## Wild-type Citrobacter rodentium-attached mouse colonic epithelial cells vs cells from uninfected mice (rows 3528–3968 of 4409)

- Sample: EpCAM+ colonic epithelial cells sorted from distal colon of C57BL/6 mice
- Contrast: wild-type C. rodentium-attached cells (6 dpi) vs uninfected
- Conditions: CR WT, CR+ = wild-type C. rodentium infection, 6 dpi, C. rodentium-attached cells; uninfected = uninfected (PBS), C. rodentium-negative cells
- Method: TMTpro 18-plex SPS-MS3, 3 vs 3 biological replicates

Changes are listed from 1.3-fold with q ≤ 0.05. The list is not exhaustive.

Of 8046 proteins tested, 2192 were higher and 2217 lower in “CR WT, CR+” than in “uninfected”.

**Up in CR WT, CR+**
symbol,protein,factor,same_direction_in
Paat,ATPase PAAT,1.5x,3/3
Brix1,Ribosome biogenesis protein BRX1 homolog,1.5x,3/3
Pdia6,Protein disulfide-isomerase A6,1.5x,3/3
Nol10,Nucleolar protein 10,1.5x,3/3
Ubr5,E3 ubiquitin-protein ligase UBR5,1.5x,3/3
Sh2d4a,SH2 domain-containing protein 4A,1.5x,3/3
Tmem259,Membralin,1.5x,3/3
Bcor,BCL-6 corepressor,1.5x,3/3
Ace,Angiotensin-converting enzyme,1.5x,3/3
Uqcc5,Ubiquinol-cytochrome c reductase complex assembly factor 5,1.5x,3/3
Tmed5,Transmembrane emp24 domain-containing protein 5,1.5x,3/3
Akap1,"A-kinase anchor protein 1, mitochondrial",1.5x,3/3
Dhx33,ATP-dependent RNA helicase DHX33,1.5x,3/3
Kmt2c,Histone-lysine N-methyltransferase 2C,1.5x,3/3
Spout1,28S rRNA (uridine-N(3))-methyltransferase,1.5x,3/3
Ibtk,Inhibitor of Bruton tyrosine kinase,1.5x,3/3
Dnttip1,Deoxynucleotidyltransferase terminal-interacting protein 1,1.5x,3/3
Nol12,Nucleolar protein 12,1.5x,3/3
Dipk2a,Divergent protein kinase domain 2A,1.5x,3/3
Arid1a,AT-rich interactive domain-containing protein 1A,1.5x,3/3
Inava,Innate immunity activator protein,1.5x,3/3
Casd1,N-acetylneuraminate (7)9-O-acetyltransferase,1.4x,3/3
Fgd3,"FYVE, RhoGEF and PH domain-containing protein 3",1.4x,3/3
Wdr33,pre-mRNA 3' end processing protein WDR33,1.4x,3/3
Morc3,MORC family CW-type zinc finger protein 3,1.4x,3/3
Tbc1d30,TBC1 domain family member 30,1.4x,3/3
Utp23,rRNA-processing protein UTP23 homolog,1.4x,3/3
Bag3,BAG family molecular chaperone regulator 3,1.4x,3/3
Unc5b,Netrin receptor UNC5B,1.4x,3/3
Tbl1x,F-box-like/WD repeat-containing protein TBL1X,1.4x,3/3
Ttf1,Transcription termination factor 1,1.4x,3/3
Polr3d,DNA-directed RNA polymerase III subunit RPC4,1.4x,3/3
Ube2j1,Ubiquitin-conjugating enzyme E2 J1,1.4x,3/3
Thoc2,THO complex subunit 2,1.4x,3/3
Cyp39a1,24-hydroxycholesterol 7-alpha-hydroxylase,1.4x,3/3
Q9D7E4,UPF0449 protein C19orf25 homolog,1.4x,3/3
Serinc2,Serine incorporator 2,1.4x,3/3
Pex16,Peroxisomal membrane protein PEX16,1.4x,3/3
Itm2c,Integral membrane protein 2C,1.4x,3/3
Aatf,Protein AATF,1.4x,3/3
Rab32,Ras-related protein Rab-32,1.4x,3/3
Rbbp6,E3 ubiquitin-protein ligase RBBP6,1.4x,3/3
Tor1aip2,Torsin-1A-interacting protein 2,1.4x,3/3
Ssr3,Translocon-associated protein subunit gamma,1.4x,3/3
Lrp1,Prolow-density lipoprotein receptor-related protein 1,1.4x,3/3
Tfpt,TCF3 fusion partner homolog,1.4x,3/3
Cers4,Ceramide synthase 4,1.4x,3/3
Tm4sf20,Transmembrane 4 L6 family member 20,1.4x,3/3
Mcm2,DNA replication licensing factor MCM2,1.4x,3/3
Dnajb11,DnaJ homolog subfamily B member 11,1.4x,3/3
Phf10,PHD finger protein 10,1.4x,3/3
Sc5d,Lathosterol oxidase,1.4x,3/3
Ash1l,Histone-lysine N-methyltransferase ASH1L,1.4x,3/3
Gnpat,Dihydroxyacetone phosphate acyltransferase,1.4x,3/3
Atad2,ATPase family AAA domain-containing protein 2,1.4x,3/3
Shroom2,Protein Shroom2,1.4x,3/3
Clptm1,Putative lipid scramblase CLPTM1,1.4x,3/3
Ddx56,Probable ATP-dependent RNA helicase DDX56,1.4x,3/3
Mta2,Metastasis-associated protein MTA2,1.4x,3/3
Rexo1,RNA exonuclease 1 homolog,1.4x,3/3
Gba1,Lysosomal acid glucosylceramidase,1.4x,3/3
Rrp7a,Ribosomal RNA-processing protein 7 homolog A,1.4x,3/3
F2,Prothrombin,1.4x,3/3
Cbll1,E3 ubiquitin-protein ligase Hakai,1.4x,3/3
Arid1b,AT-rich interactive domain-containing protein 1B,1.4x,3/3
Parp14,Protein mono-ADP-ribosyltransferase PARP14,1.4x,3/3
Plec,Plectin,1.4x,3/3
Rhbdd2,Rhomboid domain-containing protein 2,1.4x,3/3
Impdh2,Inosine-5'-monophosphate dehydrogenase 2,1.4x,3/3
Phlda1,Pleckstrin homology-like domain family A member 1,1.4x,3/3
Plekha8,Pleckstrin homology domain-containing family A member 8,1.4x,3/3
Rxylt1,Ribitol-5-phosphate xylosyltransferase 1,1.4x,3/3
Ahsg,Alpha-2-HS-glycoprotein,1.4x,3/3
Apoh,Beta-2-glycoprotein 1,1.4x,3/3
Adam17,Disintegrin and metalloproteinase domain-containing protein 17,1.4x,3/3
Eif4e2,Eukaryotic translation initiation factor 4E type 2,1.4x,3/3
Slc35c1,GDP-fucose transporter 1,1.4x,3/3
Smarce1,SWI/SNF-related matrix-associated actin-dependent regulator of chromatin subfamily E member 1,1.4x,3/3
Syne2,Nesprin-2,1.4x,3/3
Smarcb1,SWI/SNF-related matrix-associated actin-dependent regulator of chromatin subfamily B member 1,1.4x,3/3
Runx1,Runt-related transcription factor 1,1.4x,3/3
Plekhm1,Pleckstrin homology domain-containing family M member 1,1.4x,3/3
Npm1,Nucleophosmin,1.4x,3/3
Cat,Catalase,1.4x,3/3
Thoc5,THO complex subunit 5 homolog,1.4x,3/3
Sh3bp4,SH3 domain-binding protein 4,1.4x,3/3
Ctnnbl1,Beta-catenin-like protein 1,1.4x,3/3
Gigyf1,GRB10-interacting GYF protein 1,1.4x,3/3
Dop1a,Protein DOP1A,1.4x,3/3
Slc3a2,Amino acid transporter heavy chain SLC3A2,1.4x,3/3
Herc2,E3 ubiquitin-protein ligase HERC2,1.4x,3/3
Anapc7,Anaphase-promoting complex subunit 7,1.4x,3/3
Cyth1,Cytohesin-1,1.4x,3/3
Rsl1d1,Ribosomal L1 domain-containing protein 1,1.4x,3/3
Tm9sf2,Transmembrane 9 superfamily member 2,1.4x,3/3
Ints12,Integrator complex subunit 12,1.4x,3/3
Cstf3,Cleavage stimulation factor subunit 3,1.4x,3/3
Gch1,GTP cyclohydrolase 1,1.4x,3/3
Mgat4b,"Alpha-1,3-mannosyl-glycoprotein 4-beta-N-acetylglucosaminyltransferase B",1.4x,3/3
Plek2,Pleckstrin-2,1.4x,3/3
Tmem39b,Transmembrane protein 39B,1.4x,3/3
Septin9,Septin-9,1.4x,3/3
Fip1l1,Pre-mRNA 3'-end-processing factor FIP1,1.4x,3/3
Ints5,Integrator complex subunit 5,1.4x,3/3
Dcaf1,DDB1- and CUL4-associated factor 1,1.4x,3/3
Kif11,Kinesin-like protein KIF11,1.4x,3/3
Tbl1xr1,F-box-like/WD repeat-containing protein TBL1XR1,1.4x,3/3
Canx,Calnexin,1.4x,3/3
Snd1,Staphylococcal nuclease domain-containing protein 1,1.4x,3/3
Sema3c,Semaphorin-3C,1.4x,3/3
Syvn1,E3 ubiquitin-protein ligase synoviolin,1.4x,3/3
Ncapg2,Condensin-2 complex subunit G2,1.4x,3/3
Cpsf4,Cleavage and polyadenylation specificity factor subunit 4,1.4x,3/3
Tspan13,Tetraspanin-13,1.4x,3/3
Med1,Mediator of RNA polymerase II transcription subunit 1,1.4x,3/3
Kti12,Protein KTI12 homolog,1.4x,3/3
Pias1,E3 SUMO-protein ligase PIAS1,1.4x,3/3
Lzts3,Leucine zipper putative tumor suppressor 3,1.4x,3/3
Derl1,Derlin-1,1.4x,3/3
Abcg5,ATP-binding cassette sub-family G member 5,1.4x,3/3
Riox1,Ribosomal oxygenase 1,1.4x,3/3
Dcbld1,"Discoidin, CUB and LCCL domain-containing protein 1",1.4x,3/3
Cenpu,Centromere protein U,1.4x,3/3
Vma21,Vacuolar ATPase assembly integral membrane protein Vma21,1.4x,3/3
Rexo4,RNA exonuclease 4,1.4x,3/3
Hs2st1,Heparan sulfate 2-O-sulfotransferase 1,1.4x,3/3
Mid1,E3 ubiquitin-protein ligase Midline-1,1.4x,3/3
Znf800,Zinc finger protein 800,1.4x,3/3
Rbm26,RNA-binding protein 26,1.4x,3/3
Uqcc1,Ubiquinol-cytochrome c reductase complex assembly factor 1,1.4x,3/3
Ythdf3,YTH domain-containing family protein 3,1.4x,3/3
Stk3,Serine/threonine-protein kinase 3,1.4x,3/3
Nap1l1,Nucleosome assembly protein 1-like 1,1.4x,3/3
Apob,Apolipoprotein B-100,1.4x,3/3
Ddx51,ATP-dependent RNA helicase DDX51,1.4x,3/3
Rfc3,Replication factor C subunit 3,1.4x,3/3
Crebbp,Histone lysine acetyltransferase CREBBP,1.4x,3/3
Antkmt,Adenine nucleotide translocase lysine N-methyltransferase,1.4x,3/3
Slc19a2,Thiamine transporter 1,1.4x,3/3
Mbd3,Methyl-CpG-binding domain protein 3,1.4x,3/3
Trpv6,Transient receptor potential cation channel subfamily V member 6,1.4x,3/3
Med17,Mediator of RNA polymerase II transcription subunit 17,1.4x,3/3
Ehmt2,Histone-lysine N-methyltransferase EHMT2,1.4x,3/3
Pex3,Peroxisomal biogenesis factor 3,1.4x,3/3
Abcc4,ATP-binding cassette sub-family C member 4,1.4x,3/3
Med14,Mediator of RNA polymerase II transcription subunit 14,1.4x,3/3
Phip,PH-interacting protein,1.4x,3/3
Lonp2,"Lon protease homolog 2, peroxisomal",1.4x,3/3
Gbp2,Guanylate-binding protein 2,1.4x,3/3
Trim27,Zinc finger protein RFP,1.4x,3/3
Bag2,BAG family molecular chaperone regulator 2,1.4x,3/3
Fabp6,Gastrotropin,1.4x,3/3
Ncor1,Nuclear receptor corepressor 1,1.4x,3/3
Sgpp1,Sphingosine-1-phosphate phosphatase 1,1.4x,3/3
Lrpap1,Alpha-2-macroglobulin receptor-associated protein,1.4x,3/3
Pex1,Peroxisomal ATPase PEX1,1.4x,3/3
Phgdh,D-3-phosphoglycerate dehydrogenase,1.4x,3/3
Tnfrsf10b,Tumor necrosis factor receptor superfamily member 10B,1.4x,3/3
Rac2,Ras-related C3 botulinum toxin substrate 2,1.4x,3/3
Rnft1,E3 ubiquitin-protein ligase RNFT1,1.4x,3/3
Rrn3,RNA polymerase I-specific transcription initiation factor RRN3,1.4x,3/3
Pik3c2a,Phosphatidylinositol 4-phosphate 3-kinase C2 domain-containing subunit alpha,1.4x,3/3
Rps10,Small ribosomal subunit protein eS10,1.4x,3/3
Cox14,Cytochrome c oxidase assembly protein COX14,1.4x,3/3
St3gal4,"CMP-N-acetylneuraminate-beta-galactosamide-alpha-2,3-sialyltransferase 4",1.4x,3/3
Scfd2,Sec1 family domain-containing protein 2,1.4x,3/3
Sec61a1,Protein transport protein Sec61 subunit alpha isoform 1,1.4x,3/3
Abce1,ATP-binding cassette sub-family E member 1,1.4x,3/3
Emg1,Ribosomal RNA small subunit methyltransferase NEP1,1.4x,3/3
Tnrc18,Trinucleotide repeat-containing gene 18 protein,1.4x,3/3
Dcp2,m7GpppN-mRNA hydrolase,1.4x,3/3
Nme6,Nucleoside diphosphate kinase 6,1.4x,3/3
Rab18,Ras-related protein Rab-18,1.4x,3/3
Znf827,Zinc finger protein 827,1.4x,3/3
Cyp2d9,Cytochrome P450 2D9,1.4x,3/3
Thoc7,THO complex subunit 7 homolog,1.4x,3/3
Arv1,Protein ARV1,1.4x,3/3
Pigt,GPI-anchor transamidase component PIGT,1.4x,3/3
Ttyh2,Protein tweety homolog 2,1.4x,3/3
Steap2,Metalloreductase STEAP2,1.4x,3/3
Capg,Macrophage-capping protein,1.4x,3/3
Usp33,Ubiquitin carboxyl-terminal hydrolase 33,1.4x,3/3
Zhx1,Zinc fingers and homeoboxes protein 1,1.4x,3/3
Pex14,Peroxisomal membrane protein PEX14,1.4x,3/3
Gbp7,Guanylate-binding protein 7,1.4x,3/3
Yipf4,Protein YIPF4,1.4x,3/3
Exd2,Exonuclease 3'-5' domain-containing protein 2,1.4x,3/3
Dmap1,DNA methyltransferase 1-associated protein 1,1.4x,3/3
Galnt5,Polypeptide N-acetylgalactosaminyltransferase 5,1.4x,3/3
Ppp2r3c,Serine/threonine-protein phosphatase 2A regulatory subunit B'' subunit gamma,1.4x,3/3
Col1a1,Collagen alpha-1(I) chain,1.4x,3/3
Baz2b,Bromodomain adjacent to zinc finger domain protein 2B,1.4x,3/3
Smad4,Mothers against decapentaplegic homolog 4,1.4x,3/3
Ptcd1,"Pentatricopeptide repeat-containing protein 1, mitochondrial",1.4x,3/3
Sdcbp,Syntenin-1,1.4x,3/3
Flot2,Flotillin-2,1.4x,3/3
Scamp4,Secretory carrier-associated membrane protein 4,1.4x,3/3
Yju2,Splicing factor YJU2,1.4x,3/3
Epn3,Epsin-3,1.4x,3/3
Zc3hav1,Zinc finger CCCH-type antiviral protein 1,1.4x,3/3
Ssr4,Translocon-associated protein subunit delta,1.4x,3/3
Tapbp,Tapasin,1.4x,3/3
Mgst1,Microsomal glutathione S-transferase 1,1.4x,3/3
Retreg1,Reticulophagy regulator 1,1.4x,3/3
Ube2g2,Ubiquitin-conjugating enzyme E2 G2,1.4x,3/3
Med4,Mediator of RNA polymerase II transcription subunit 4,1.4x,3/3
Tasor,Protein TASOR,1.4x,3/3
Rbm17,Splicing factor 45,1.4x,3/3
Tmprss4,Transmembrane protease serine 4,1.4x,3/3
Cwc27,Spliceosome-associated protein CWC27 homolog,1.4x,3/3
Cdc27,Cell division cycle protein 27 homolog,1.4x,3/3
Eif4g1,Eukaryotic translation initiation factor 4 gamma 1,1.4x,3/3
G3bp1,Ras GTPase-activating protein-binding protein 1,1.4x,3/3
Exoc6b,Exocyst complex component 6B,1.4x,3/3
Melk,Maternal embryonic leucine zipper kinase,1.4x,3/3
Mfsd1,Lysosomal dipeptide transporter MFSD1,1.4x,3/3
Mrto4,mRNA turnover protein 4 homolog,1.4x,3/3
Ints1,Integrator complex subunit 1,1.4x,3/3
Kifc1,Kinesin-like protein KIFC1,1.4x,3/3
Kctd3,BTB/POZ domain-containing protein KCTD3,1.4x,3/3

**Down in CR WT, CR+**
gene,description,factor,same_direction_in
Hoxb13,Homeobox protein Hox-B13,1.5x,3/3
Copz1,Coatomer subunit zeta-1,1.5x,3/3
Dbnl,Drebrin-like protein,1.5x,3/3
Kifc3,Kinesin-like protein KIFC3,1.5x,3/3
Gsk3b,Glycogen synthase kinase-3 beta,1.4x,3/3
Coq9,"Ubiquinone biosynthesis protein COQ9, mitochondrial",1.4x,3/3
Gipc2,PDZ domain-containing protein GIPC2,1.4x,3/3
Aplf,Aprataxin and PNK-like factor,1.4x,3/3
Atp5pd,"ATP synthase peripheral stalk subunit d, mitochondrial",1.4x,3/3
Srp9,Signal recognition particle 9 kDa protein,1.4x,3/3
Csnk1g3,Casein kinase I isoform gamma-3,1.4x,3/3
Nif3l1,NIF3-like protein 1,1.4x,3/3
Isca2,"Iron-sulfur cluster assembly 2 homolog, mitochondrial",1.4x,3/3
Kcnn4,Intermediate conductance calcium-activated potassium channel protein 4,1.4x,3/3
Ccdc71,Coiled-coil domain-containing protein 71,1.4x,3/3
Agap1,"Arf-GAP with GTPase, ANK repeat and PH domain-containing protein 1",1.4x,3/3
Atp5me,"ATP synthase F(0) complex subunit e, mitochondrial",1.4x,3/3
Mfn2,Mitofusin-2,1.4x,3/3
Malt1,Mucosa-associated lymphoid tissue lymphoma translocation protein 1 homolog,1.4x,3/3
Mep1b,Meprin A subunit beta,1.4x,3/3
Grhl2,Grainyhead-like protein 2 homolog,1.4x,3/3
Hbs1l,HBS1-like protein,1.4x,3/3
Hid1,Protein HID1,1.4x,3/3
Mbd1,Methyl-CpG-binding domain protein 1,1.4x,3/3
Ehbp1l1,EH domain-binding protein 1-like protein 1,1.4x,3/3
Rragc,Ras-related GTP-binding protein C,1.4x,3/3
Tmem94,Transmembrane protein 94,1.4x,3/3
Vps16,Vacuolar protein sorting-associated protein 16 homolog,1.4x,3/3
Pdpr,"Pyruvate dehydrogenase phosphatase regulatory subunit, mitochondrial",1.4x,3/3
Golph3l,Golgi phosphoprotein 3-like,1.4x,3/3
Usp9x,Ubiquitin carboxyl-terminal hydrolase 9X,1.4x,3/3
Uevld,Ubiquitin-conjugating enzyme E2 variant 3,1.4x,3/3
Gphn,Gephyrin,1.4x,3/3
Dip2b,Disco-interacting protein 2 homolog B,1.4x,3/3
Cbr2,Carbonyl reductase [NADPH] 2,1.4x,3/3
Crtc3,CREB-regulated transcription coactivator 3,1.4x,3/3
Stat5b,Signal transducer and activator of transcription 5B,1.4x,3/3
Gmeb1,Glucocorticoid modulatory element-binding protein 1,1.4x,3/3
Gnpda1,Glucosamine-6-phosphate deaminase 1,1.4x,3/3
Bag5,BAG family molecular chaperone regulator 5,1.4x,3/3
Chmp4c,Charged multivesicular body protein 4c,1.4x,3/3
Tbc1d10b,TBC1 domain family member 10B,1.4x,3/3
Atp5f1a,"ATP synthase F(1) complex subunit alpha, mitochondrial",1.4x,3/3
Atp5f1c,"ATP synthase F(1) complex subunit gamma, mitochondrial",1.4x,3/3
Smap,Small acidic protein,1.4x,3/3
Ola1,Obg-like ATPase 1,1.4x,3/3
Pafah1b3,Platelet-activating factor acetylhydrolase IB subunit alpha1,1.4x,3/3
Nsfl1c,NSFL1 cofactor p47,1.4x,3/3
Zyx,Zyxin,1.4x,3/3
Ces1f,Carboxylesterase 1F,1.4x,3/3
Tpp2,Tripeptidyl-peptidase 2,1.4x,3/3
Cpeb4,Cytoplasmic polyadenylation element-binding protein 4,1.4x,3/3
Nt5c3b,7-methylguanosine phosphate-specific 5'-nucleotidase,1.4x,3/3
Dars2,"Aspartate--tRNA ligase, mitochondrial",1.4x,3/3
Ap4b1,AP-4 complex subunit beta-1,1.4x,3/3
Dnajc4,DnaJ homolog subfamily C member 4,1.4x,3/3
Copb1,Coatomer subunit beta,1.4x,3/3
Nfs1,Cysteine desulfurase,1.4x,3/3
Osbpl3,Oxysterol-binding protein-related protein 3,1.4x,3/3
Epb41l4a,Band 4.1-like protein 4A,1.4x,3/3
Pon3,Serum paraoxonase/lactonase 3,1.4x,3/3
Ocrl,Inositol polyphosphate 5-phosphatase OCRL,1.4x,3/3
Hnrnpab,Heterogeneous nuclear ribonucleoprotein A/B,1.4x,3/3
Rab11fip4,Rab11 family-interacting protein 4,1.4x,3/3
Bcl2l1,Bcl-2-like protein 1,1.4x,3/3
Tm7sf2,Delta(14)-sterol reductase TM7SF2,1.4x,3/3
Gng12,Guanine nucleotide-binding protein G(I)/G(S)/G(O) subunit gamma-12,1.4x,3/3
Metap1d,"Methionine aminopeptidase 1D, mitochondrial",1.4x,3/3
Gnas,Guanine nucleotide-binding protein G(s) subunit alpha isoforms XLas,1.4x,3/3
Arhgap12,Rho GTPase-activating protein 12,1.4x,3/3
Wars2,"Tryptophan--tRNA ligase, mitochondrial",1.4x,3/3
Ndrg1,Protein NDRG1,1.4x,3/3
Dctn3,Dynactin subunit 3,1.4x,3/3
Plaa,Phospholipase A-2-activating protein,1.4x,3/3
Amt,"Aminomethyltransferase, mitochondrial",1.4x,3/3
Coq7,"NADPH-dependent 3-demethoxyubiquinone 3-hydroxylase, mitochondrial",1.4x,3/3
Xk,Endoplasmic reticulum membrane adapter protein XK,1.4x,3/3
Rsu1,Ras suppressor protein 1,1.4x,3/3
Necap1,Adaptin ear-binding coat-associated protein 1,1.4x,3/3
Arhgap35,Rho GTPase-activating protein 35,1.4x,3/3
Thop1,Thimet oligopeptidase,1.4x,3/3
Pan2,PAN2-PAN3 deadenylation complex catalytic subunit Pan2,1.4x,3/3
Ppp6c,Serine/threonine-protein phosphatase 6 catalytic subunit,1.4x,3/3
Cul1,Cullin-1,1.4x,3/3
Trim34a,E3 ubiquitin-protein ligase TRIM34A,1.4x,3/3
Sars1,"Serine--tRNA ligase, cytoplasmic",1.4x,3/3
Usp47,Ubiquitin carboxyl-terminal hydrolase 47,1.4x,3/3
Capn1,Calpain-1 catalytic subunit,1.4x,3/3
Atp6v1b2,"V-type proton ATPase subunit B, brain isoform",1.4x,3/3
Snap47,Synaptosomal-associated protein 47,1.4x,3/3
Uba1,Ubiquitin-like modifier-activating enzyme 1,1.4x,3/3
Ube3a,Ubiquitin-protein ligase E3A,1.4x,3/3
Atp5f1d,"ATP synthase F(1) complex subunit delta, mitochondrial",1.4x,3/3
Arl10,ADP-ribosylation factor-like protein 10,1.4x,3/3
Mt-Cyb,Cytochrome b,1.4x,3/3
Sfxn1,Sideroflexin-1,1.4x,3/3
Lrrc47,Leucine-rich repeat-containing protein 47,1.4x,3/3
Tspan7,Tetraspanin-7,1.4x,3/3
Ppox,Protoporphyrinogen oxidase,1.4x,3/3
Psmd10,26S proteasome non-ATPase regulatory subunit 10,1.4x,3/3
Ttc19,"Tetratricopeptide repeat protein 19, mitochondrial",1.4x,3/3
Dcun1d3,DCN1-like protein 3,1.4x,3/3
Cast,Calpastatin,1.4x,3/3
Map2k3,Dual specificity mitogen-activated protein kinase kinase 3,1.4x,3/3
Rtn4ip1,"NAD(P)H oxidoreductase RTN4IP1, mitochondrial",1.4x,3/3
Misp,Mitotic interactor and substrate of PLK1,1.4x,3/3
Atp5if1,"ATPase inhibitor, mitochondrial",1.4x,3/3
Acox1,Peroxisomal acyl-coenzyme A oxidase 1,1.4x,3/3
Pcbp2,Poly(rC)-binding protein 2,1.4x,3/3
Hacd3,Very-long-chain (3R)-3-hydroxyacyl-CoA dehydratase 3,1.4x,3/3
Pak4,Serine/threonine-protein kinase PAK 4,1.4x,3/3
Sdr39u1,Epimerase family protein SDR39U1,1.4x,3/3
Stam2,Signal transducing adapter molecule 2,1.4x,3/3
Nedd4,E3 ubiquitin-protein ligase NEDD4,1.4x,3/3
Flad1,FAD synthase,1.4x,3/3
Cstf2t,Cleavage stimulation factor subunit 2 tau variant,1.4x,3/3
Arap1,"Arf-GAP with Rho-GAP domain, ANK repeat and PH domain-containing protein 1",1.4x,3/3
Aldh9a1,4-trimethylaminobutyraldehyde dehydrogenase,1.4x,3/3
Ndufaf4,NADH dehydrogenase [ubiquinone] 1 alpha subcomplex assembly factor 4,1.4x,3/3
Irgq,Immunity-related GTPase family Q protein,1.4x,3/3
Snf8,Vacuolar-sorting protein SNF8,1.4x,3/3
Nek9,Serine/threonine-protein kinase Nek9,1.4x,3/3
Vdac2,Non-selective voltage-gated ion channel VDAC2,1.4x,3/3
Pgap3,GPI-specific phospholipase A2-like PGAP3,1.4x,3/3
Lamtor2,Ragulator complex protein LAMTOR2,1.4x,3/3
Cep120,Centrosomal protein of 120 kDa,1.4x,3/3
Fnbp1l,Formin-binding protein 1-like,1.4x,3/3
Wdr48,WD repeat-containing protein 48,1.4x,3/3
Tmem175,Endosomal/lysosomal proton channel TMEM175,1.4x,3/3
Alcam,CD166 antigen,1.4x,3/3
Dctn2,Dynactin subunit 2,1.4x,3/3
Nfic,Nuclear factor 1 C-type,1.4x,3/3
Ado,2-aminoethanethiol dioxygenase,1.4x,3/3
Slc25a3,Solute carrier family 25 member 3,1.4x,3/3
Rad23a,UV excision repair protein RAD23 homolog A,1.4x,3/3
Dctn6,Dynactin subunit 6,1.4x,3/3
Trmu,Mitochondrial tRNA-specific 2-thiouridylase 1,1.4x,3/3
Camk2g,Calcium/calmodulin-dependent protein kinase type II subunit gamma,1.4x,3/3
Tsn,Translin,1.4x,3/3
Ephx2,Bifunctional epoxide hydrolase 2,1.4x,3/3
Arcn1,Coatomer subunit delta,1.4x,3/3
Tubb6,Tubulin beta-6 chain,1.4x,3/3
Rac1,Ras-related C3 botulinum toxin substrate 1,1.4x,3/3
Mob1b,MOB kinase activator 1B,1.4x,3/3
Slc43a2,Large neutral amino acids transporter small subunit 4,1.4x,3/3
Itsn1,Intersectin-1,1.4x,3/3
Hdhd3,Haloacid dehalogenase-like hydrolase domain-containing protein 3,1.4x,3/3
Micall1,MICAL-like protein 1,1.4x,3/3
Rps6kb2,Ribosomal protein S6 kinase beta-2,1.4x,3/3
Plcl2,Inactive phospholipase C-like protein 2,1.4x,3/3
Gmeb2,Glucocorticoid modulatory element-binding protein 2,1.4x,3/3
Map3k5,Mitogen-activated protein kinase kinase kinase 5,1.4x,3/3
Sec24a,Protein transport protein Sec24A,1.4x,3/3
Mpzl2,Myelin protein zero-like protein 2,1.4x,3/3
Epb41l3,Band 4.1-like protein 3,1.4x,3/3
Pfdn1,Prefoldin subunit 1,1.4x,3/3
Dnajc11,DnaJ homolog subfamily C member 11,1.4x,3/3
Plce1,"1-phosphatidylinositol 4,5-bisphosphate phosphodiesterase epsilon-1",1.4x,3/3
Mapkap1,Target of rapamycin complex 2 subunit MAPKAP1,1.4x,3/3
Smyd3,Histone-lysine N-methyltransferase SMYD3,1.4x,3/3
Usp25,Ubiquitin carboxyl-terminal hydrolase 25,1.4x,3/3
Ndufa4,Cytochrome c oxidase subunit NDUFA4,1.4x,3/3
Trappc11,Trafficking protein particle complex subunit 11,1.4x,3/3
Vps18,Vacuolar protein sorting-associated protein 18 homolog,1.4x,3/3
Gsr,"Glutathione reductase, mitochondrial",1.4x,3/3
Atp6v1e1,V-type proton ATPase subunit E 1,1.4x,3/3
Ptrh1,Probable peptidyl-tRNA hydrolase,1.4x,3/3
Fkbp9,Peptidyl-prolyl cis-trans isomerase FKBP9,1.4x,3/3
Mon2,Protein MON2 homolog,1.4x,3/3
Prr5,Proline-rich protein 5,1.4x,3/3
Rbm14,RNA-binding protein 14,1.4x,3/3
Nptn,Neuroplastin,1.4x,3/3
Rdh14,Retinol dehydrogenase 14,1.4x,3/3
Ube2q1,Ubiquitin-conjugating enzyme E2 Q1,1.4x,3/3
Rab8a,Ras-related protein Rab-8A,1.4x,3/3
Sema6a,Semaphorin-6A,1.4x,3/3
Gdpd1,Lysophospholipase D GDPD1,1.4x,3/3
Prkaa1,5'-AMP-activated protein kinase catalytic subunit alpha-1,1.4x,3/3
Lnx2,Ligand of Numb protein X 2,1.4x,3/3
Gpr89,Golgi pH regulator,1.4x,3/3
Znf618,Zinc finger protein 618,1.4x,3/3
Nccrp1,F-box only protein 50,1.4x,3/3
Pnpla2,Patatin-like phospholipase domain-containing protein 2,1.4x,3/3
Txnrd3,Thioredoxin reductase 3,1.4x,3/3
Sec31a,Protein transport protein Sec31A,1.4x,3/3
Pdpk1,3-phosphoinositide-dependent protein kinase 1,1.4x,3/3
Dctn4,Dynactin subunit 4,1.4x,3/3
Vav1,Proto-oncogene vav,1.4x,3/3
Prxl2a,Peroxiredoxin-like 2A,1.4x,3/3
Isoc1,Isochorismatase domain-containing protein 1,1.4x,3/3
Nit2,Omega-amidase NIT2,1.4x,3/3
Inpp5a,Inositol polyphosphate-5-phosphatase A,1.4x,3/3
Polg,DNA polymerase subunit gamma-1,1.4x,3/3
Actn1,Alpha-actinin-1,1.4x,3/3
Ncoa2,Nuclear receptor coactivator 2,1.4x,3/3
Dbr1,Lariat debranching enzyme,1.4x,3/3
Nrdc,Nardilysin,1.4x,3/3
Naa10,N-alpha-acetyltransferase 10,1.4x,3/3
Ankrd28,Serine/threonine-protein phosphatase 6 regulatory ankyrin repeat subunit A,1.4x,3/3
Fa2h,Fatty acid 2-hydroxylase,1.4x,3/3
Rhod,Rho-related GTP-binding protein RhoD,1.4x,3/3
Fgd4,"FYVE, RhoGEF and PH domain-containing protein 4",1.4x,3/3
Macroh2a2,Core histone macro-H2A.2,1.4x,3/3
Sdhb,"Succinate dehydrogenase [ubiquinone] iron-sulfur subunit, mitochondrial",1.4x,3/3
Pdcl,Phosducin-like protein,1.4x,3/3
Clip2,CAP-Gly domain-containing linker protein 2,1.4x,3/3
Memo1,Protein MEMO1,1.4x,3/3
Mrrf,"Ribosome-recycling factor, mitochondrial",1.4x,3/3
Pxn,Paxillin,1.4x,3/3
Tm7sf3,Transmembrane 7 superfamily member 3,1.4x,3/3
Aldh3a2,Aldehyde dehydrogenase family 3 member A2,1.4x,3/3
Relch,RAB11-binding protein RELCH,1.4x,3/3
Rabgap1,Rab GTPase-activating protein 1,1.4x,3/3
Abhd12,Lysophosphatidylserine lipase ABHD12,1.4x,3/3
Tbcd,Tubulin-specific chaperone D,1.4x,3/3
Ampd3,AMP deaminase 3,1.4x,3/3
Slc9a1,Sodium/hydrogen exchanger 1,1.4x,3/3
Gorab,RAB6-interacting golgin,1.4x,3/3
Pfkfb2,"6-phosphofructo-2-kinase/fructose-2,6-bisphosphatase 2",1.4x,3/3
Abcb10,"ATP-binding cassette sub-family B member 10, mitochondrial",1.4x,3/3
Ccdc77,Coiled-coil domain-containing protein 77,1.4x,3/3